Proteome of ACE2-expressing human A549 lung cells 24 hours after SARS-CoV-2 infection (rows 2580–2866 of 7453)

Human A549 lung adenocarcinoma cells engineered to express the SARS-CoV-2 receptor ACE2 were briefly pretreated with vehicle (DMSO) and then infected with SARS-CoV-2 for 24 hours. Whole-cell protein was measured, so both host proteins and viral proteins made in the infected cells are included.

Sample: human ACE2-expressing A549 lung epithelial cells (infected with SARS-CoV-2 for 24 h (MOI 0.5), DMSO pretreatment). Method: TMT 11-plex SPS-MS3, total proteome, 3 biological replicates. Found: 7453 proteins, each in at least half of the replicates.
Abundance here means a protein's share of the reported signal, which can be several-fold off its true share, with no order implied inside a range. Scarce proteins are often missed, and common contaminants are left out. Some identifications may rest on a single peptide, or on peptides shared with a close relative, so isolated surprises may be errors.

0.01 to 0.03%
* AAMP Angio-associated migratory cell protein
* AASDHPPT L-aminoadipate-semialdehyde dehydrogenase-phosphopantetheinyl transferase
* ACACB Acetyl-CoA carboxylase 2
* ADGRE5 Adhesion G protein-coupled receptor E5
* AIDA Axin interactor, dorsalization-associated protein
* AKAP17A A-kinase anchor protein 17A
* AMPD2 AMP deaminase 2
* ANKRD17 Ankyrin repeat domain-containing protein 17
* AP1B1 AP-1 complex subunit beta-1
* ARMC10 Armadillo repeat-containing protein 10
* ARPC5L Actin-related protein 2/3 complex subunit 5-like protein
* ARRB2 Beta-arrestin-2
* ASAH1 Acid ceramidase
* ASB9 Ankyrin repeat and SOCS box protein 9
* ATP6V1F V-type proton ATPase subunit F
* AUP1 Lipid droplet-regulating VLDL assembly factor AUP1
* BCCIP BRCA2 and CDKN1A-interacting protein
* BCKDHA 2-oxoisovalerate dehydrogenase subunit alpha, mitochondrial
* BICC1 Protein bicaudal C homolog 1
* BRAP BRCA1-associated protein
* BROX BRO1 domain-containing protein BROX
* C8orf82 UPF0598 protein C8orf82
* CASP8 Caspase-8
* CCDC9 Coiled-coil domain-containing protein 9
* CD99L2 CD99 antigen-like protein 2
* CDC42EP4 Cdc42 effector protein 4
* CDK5 Cyclin-dependent kinase 5
* CDK6 Cyclin-dependent kinase 6
* CETN2 Centrin-2
* CHMP5 Charged multivesicular body protein 5
* CHTOP Chromatin target of PRMT1 protein
* CIP2A Protein CIP2A
* COA6 Cytochrome c oxidase assembly factor 6 homolog
* COLGALT1 Procollagen galactosyltransferase 1
* COPS6 COP9 signalosome complex subunit 6
* COQ5 2-methoxy-6-polyprenyl-1,4-benzoquinol methylase, mitochondrial
* CORO7 Coronin-7
* CPSF3 Cleavage and polyadenylation specificity factor subunit 3
* CSTF3 Cleavage stimulation factor subunit 3
* CTSC Dipeptidyl peptidase 1
* CTSS Cathepsin S
* CYP2S1 Cytochrome P450 2S1
* CYP51A1 Lanosterol 14-alpha demethylase
* DAGLB Diacylglycerol lipase-beta
* DCAF13 DDB1- and CUL4-associated factor 13
* DDX28 Probable ATP-dependent RNA helicase DDX28
* DFFA DNA fragmentation factor subunit alpha
* DHFR2 Dihydrofolate reductase 2, mitochondrial
* DLG5 Disks large homolog 5
* DNAJB11 DnaJ homolog subfamily B member 11
* DYSF Dysferlin
* ECE1 Endothelin-converting enzyme 1
* EMC8 ER membrane protein complex subunit 8
* EXOSC8 Exosome complex component RRP43
* FADS1 Acyl-CoA (8-3)-desaturase
* FANCG Fanconi anemia group G protein
* FAR1 Fatty acyl-CoA reductase 1
* FDFT1 Squalene synthase
* FHOD1 FH1/FH2 domain-containing protein 1
* FKBP5 Peptidyl-prolyl cis-trans isomerase FKBP5
* GALE UDP-glucose 4-epimerase
* GALNT4 Polypeptide N-acetylgalactosaminyltransferase 4
* GGPS1 Geranylgeranyl pyrophosphate synthase
* GIT2 ARF GTPase-activating protein GIT2
* GMPPA Mannose-1-phosphate guanylyltransferase regulatory subunit alpha
* GNAI1 Guanine nucleotide-binding protein G(i) subunit alpha-1
* GPX1 Glutathione peroxidase 1
* HEBP2 Heme-binding protein 2
* HSPA12A Heat shock 70 kDa protein 12A
* HTRA1 Serine protease HTRA1
* ICAM1 Intercellular adhesion molecule 1
* IGF1R Insulin-like growth factor 1 receptor
* IGFBP4 Insulin-like growth factor-binding protein 4
* IKBKG NF-kappa-B essential modulator
* IMP4 U3 small nucleolar ribonucleoprotein protein IMP4
* ITPR2 Inositol 1,4,5-trisphosphate-gated calcium channel ITPR2
* KRR1 KRR1 small subunit processome component homolog
* L3HYPDH Trans-3-hydroxy-L-proline dehydratase
* LARP4 La-related protein 4
* LLGL1 Lethal(2) giant larvae protein homolog 1
* LNPK Endoplasmic reticulum junction formation protein lunapark
* LPCAT1 Lysophosphatidylcholine acyltransferase 1
* LRRC40 Leucine-rich repeat-containing protein 40
* MAD2L1 Mitotic spindle assembly checkpoint protein MAD2A
* MAK16 Protein MAK16 homolog
* MAP1S Microtubule-associated protein 1S
* MAP2K3 Dual specificity mitogen-activated protein kinase kinase 3
* MAVS Mitochondrial antiviral-signaling protein
* MB Myoglobin
* MCTS1 Malignant T-cell-amplified sequence 1
* ME3 NADP-dependent malic enzyme, mitochondrial
* Mgu Uroporphyrinogen-III synthase
* MICU2 Calcium uptake protein 2, mitochondrial
* MIX23 Protein MIX23
* MOB1B MOB kinase activator 1B
* MRPL14 Large ribosomal subunit protein uL14m
* MRPL23 Large ribosomal subunit protein uL23m
* MRPL46 Large ribosomal subunit protein mL46
* MRPL48 Large ribosomal subunit protein mL48
* MRPS18A Large ribosomal subunit protein mL66
* MRPS25 Small ribosomal subunit protein mS25
* MRPS26 Small ribosomal subunit protein mS26
* MTX2 Metaxin-2
* MYCBP c-Myc-binding protein
* NBEA Neurobeachin
* NCOR2 Nuclear receptor corepressor 2
* NEDD1 Protein NEDD1
* NHSL3 NHS-like protein 3
* NIT1 Deaminated glutathione amidase
* NOL6 Nucleolar protein 6
* NOSIP Nitric oxide synthase-interacting protein
* NSA2 Ribosome biogenesis protein NSA2 homolog
* NUBP2 Cytosolic Fe-S cluster assembly factor NUBP2
* NUDCD3 NudC domain-containing protein 3
* NXF1 Nuclear RNA export factor 1
* ODR4 Protein odr-4 homolog
* PDIA5 Protein disulfide-isomerase A5
* PDZD8 PDZ domain-containing protein 8
* PHAX Phosphorylated adapter RNA export protein
* PHLDA1 Pleckstrin homology-like domain family A member 1
* PIGT GPI-anchor transamidase component PIGT
* PKN2 Serine/threonine-protein kinase N2
* PNKP Bifunctional polynucleotide phosphatase/kinase
* PNPO Pyridoxine-5'-phosphate oxidase
* POGZ Pogo transposable element with ZNF domain
* POLR1D DNA-directed RNA polymerases I and III subunit RPAC2
* PQBP1 Polyglutamine-binding protein 1
* PSMF1 Proteasome inhibitor PI31 subunit
* PTRHD1 Putative peptidyl-tRNA hydrolase PTRHD1
* PYCR1 Pyrroline-5-carboxylate reductase 1, mitochondrial
* PYCR3 Pyrroline-5-carboxylate reductase 3
* PYM1 Partner of Y14 and mago
* QRICH1 Transcriptional regulator QRICH1
* RABGGTA Geranylgeranyl transferase type-2 subunit alpha
* RBPMS RNA-binding protein with multiple splicing
* RDH11 Retinol dehydrogenase 11
* RER1 Protein RER1
* RHOT1 Mitochondrial Rho GTPase 1
* RNF14 E3 ubiquitin-protein ligase RNF14
* RPS15 Small ribosomal subunit protein uS19
* RRM2 Ribonucleoside-diphosphate reductase subunit M2
* RTN4IP1 NAD(P)H oxidoreductase RTN4IP1, mitochondrial
* SCAF1 Splicing factor, arginine/serine-rich 19
* SCAMP1 Secretory carrier-associated membrane protein 1
* SCYL1 N-terminal kinase-like protein
* SDSL Serine dehydratase-like
* SH3GLB1 Endophilin-B1
* SKIC2 Superkiller complex protein 2
* SLC30A1 Proton-coupled zinc antiporter SLC30A1
* SLFN11 Schlafen family member 11
* SNAP29 Synaptosomal-associated protein 29
* SOAT1 Sterol O-acyltransferase 1
* SORBS3 Vinexin
* SPAST Spastin
* SRA1 Steroid receptor RNA activator 1
* SRSF2 Serine/arginine-rich splicing factor 2
* STAT6 Signal transducer and activator of transcription 6
* STK3 Serine/threonine-protein kinase 3
* SUMO3 Small ubiquitin-related modifier 3
* SYMPK Symplekin
* SYNE1 Nesprin-1
* TBC1D10B TBC1 domain family member 10B
* TBC1D5 TBC1 domain family member 5
* TBC1D9B TBC1 domain family member 9B
* TCAF1 TRPM8 channel-associated factor 1
* TDRD7 Tudor domain-containing protein 7
* TMED9 Transmembrane emp24 domain-containing protein 9
* TMEM106B Transmembrane protein 106B
* TMEM263 Transmembrane protein 263
* TOR1B Torsin-1B
* TPMT Thiopurine S-methyltransferase
* TTC19 Tetratricopeptide repeat protein 19, mitochondrial
* TTC27 Tetratricopeptide repeat protein 27
* TXLNG Gamma-taxilin
* UBA5 Ubiquitin-like modifier-activating enzyme 5
* UBE3A Ubiquitin-protein ligase E3A
* UBE4B Ubiquitin conjugation factor E4 B
* UFC1 Ubiquitin-fold modifier-conjugating enzyme 1
* UPF2 Regulator of nonsense transcripts 2
* USF2 Upstream stimulatory factor 2
* VIPAS39 Spermatogenesis-defective protein 39 homolog
* WDR3 WD repeat-containing protein 3
* WDR46 WD repeat-containing protein 46
* YIPF5 Protein YIPF5
* YTHDC1 YTH domain-containing protein 1
* ZMYM3 Zinc finger MYM-type protein 3
* ZMYND8 MYND-type zinc finger-containing chromatin reader ZMYND8
* ZNF512 Zinc finger protein 512

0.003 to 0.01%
* AAGAB Alpha- and gamma-adaptin-binding protein p34
* ACSF3 Malonate--CoA ligase ACSF3, mitochondrial
* ADPRS ADP-ribosylhydrolase ARH3
* ALG5 Dolichyl-phosphate beta-glucosyltransferase
* ANKRD28 Serine/threonine-protein phosphatase 6 regulatory ankyrin repeat subunit A
* APPL2 DCC-interacting protein 13-beta
* ARHGAP5 Rho GTPase-activating protein 5
* ATG16L1 Autophagy-related protein 16-1
* BCL2L1 Bcl-2-like protein 1
* BCL9L B-cell CLL/lymphoma 9-like protein
* BCR Breakpoint cluster region protein
* CCS Copper chaperone for superoxide dismutase
* CD2BP2 CD2 antigen cytoplasmic tail-binding protein 2
* CDC23 Cell division cycle protein 23 homolog
* CEP55 Centrosomal protein of 55 kDa
* CLPP ATP-dependent Clp protease proteolytic subunit, mitochondrial
* COX7A2L Cytochrome c oxidase subunit 7A2-like, mitochondrial
* CREBBP CREB-binding protein
* CSTF2 Cleavage stimulation factor subunit 2
* CTBP1 C-terminal-binding protein 1
* DAP Death-associated protein 1
* DHX37 Probable ATP-dependent RNA helicase DHX37
* DNAJC11 DnaJ homolog subfamily C member 11
* DNPH1 5-hydroxymethyl-dUMP N-hydrolase
* ECI2 Enoyl-CoA delta isomerase 2
* EHMT1 Histone-lysine N-methyltransferase EHMT1
* EIF2B4 Translation initiation factor eIF2B subunit delta
* ELMOD2 ELMO domain-containing protein 2
* FASTKD2 FAST kinase domain-containing protein 2, mitochondrial
* FBXL18 F-box/LRR-repeat protein 18
* FBXO22 F-box only protein 22
* GALK2 N-acetylgalactosamine kinase
* GCDH Glutaryl-CoA dehydrogenase, mitochondrial
* GLRX5 Glutaredoxin-related protein 5, mitochondrial
* GTF3C4 General transcription factor 3C polypeptide 4
* HACL1 2-hydroxyacyl-CoA lyase 1
* IAH1 Isoamyl acetate-hydrolyzing esterase 1 homolog
* INTS2 Integrator complex subunit 2
* IRF2BP1 Interferon regulatory factor 2-binding protein 1
* KIF4B Chromosome-associated kinesin KIF4B
* LANCL1 Glutathione S-transferase LANCL1
* MED29 Mediator of RNA polymerase II transcription subunit 29
* MLYCD Malonyl-CoA decarboxylase, mitochondrial
* MRPS10 Small ribosomal subunit protein uS10m
* MRPS6 Small ribosomal subunit protein bS6m
* MYLK Myosin light chain kinase, smooth muscle
* NDUFAB1 Acyl carrier protein, mitochondrial
* NFU1 NFU1 iron-sulfur cluster scaffold homolog, mitochondrial
* NIPSNAP1 Protein NipSnap homolog 1
* NOL11 Nucleolar protein 11
* NOP16 Nucleolar protein 16
* NUDT1 Oxidized purine nucleoside triphosphate hydrolase
* NUDT19 Acyl-coenzyme A diphosphatase NUDT19
* PAFAH1B2 Platelet-activating factor acetylhydrolase IB subunit alpha2
* PCCB Propionyl-CoA carboxylase beta chain, mitochondrial
* PEA15 Astrocytic phosphoprotein PEA-15
* PEX14 Peroxisomal membrane protein PEX14
* PHIP PH-interacting protein
* PIN4 Peptidyl-prolyl cis-trans isomerase NIMA-interacting 4
* PPIG Peptidyl-prolyl cis-trans isomerase G
* PPM1A Protein phosphatase 1A
* PRPF38B Pre-mRNA-splicing factor 38B
* PSMG2 Proteasome assembly chaperone 2
* RBM12B RNA-binding protein 12B
* RP2 Protein XRP2
* RPA2 Replication protein A 32 kDa subunit
* RPS27L Ribosomal protein eS27-like
* RRP15 RRP15-like protein
* RSF1 Remodeling and spacing factor 1
* SCML2 Sex comb on midleg-like protein 2
* SCO2 Protein SCO2 homolog, mitochondrial
* SELENBP1 Methanethiol oxidase
* SETX Probable helicase senataxin
* SLC25A22 Mitochondrial glutamate carrier 1
* SLC33A1 Acetyl-coenzyme A transporter 1
* SMG8 Nonsense-mediated mRNA decay factor SMG8
* SMG9 Nonsense-mediated mRNA decay factor SMG9
* SRFBP1 Serum response factor-binding protein 1
* SRPK1 SRSF protein kinase 1
* STAG2 Cohesin subunit SA-2
* STAU2 Double-stranded RNA-binding protein Staufen homolog 2
* SUGP1 SURP and G-patch domain-containing protein 1
* SYNJ2BP Synaptojanin-2-binding protein
* TAGLN Transgelin
* TBC1D15 TBC1 domain family member 15
* TOM1L1 TOM1-like protein 1
* TRADD Tumor necrosis factor receptor type 1-associated DEATH domain protein
* TRAM1 Translocating chain-associated membrane protein 1
* TRRAP Transformation/transcription domain-associated protein
* TTC4 Tetratricopeptide repeat protein 4
* TXN2 Thioredoxin, mitochondrial
* UBXN7 UBX domain-containing protein 7
* WDR11 WD repeat-containing protein 11
* WTAP Pre-mRNA-splicing regulator WTAP
* XAB2 Pre-mRNA-splicing factor SYF1
* XPOT Exportin-T
* YY1 Transcriptional repressor protein YY1
* ZC3HAV1L Zinc finger CCCH-type antiviral protein 1-like
* ZNF598 E3 ubiquitin-protein ligase ZNF598